TGGT1_275460 – hypothetical protein, Toxoplasma gondii

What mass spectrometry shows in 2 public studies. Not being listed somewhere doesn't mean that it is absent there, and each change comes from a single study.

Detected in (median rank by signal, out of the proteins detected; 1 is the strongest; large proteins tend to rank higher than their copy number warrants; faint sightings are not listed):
- cultured cells: no. 1700 of 2600 (1 study)
- tachyzoites: no. 2800 of 5300 (1 study)

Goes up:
- Toxoplasma gondii GT1 tachyzoites purified from infected human foreskin fibroblast cultures; iron depletion (deferoxamine) vs control: 3-fold (n=3)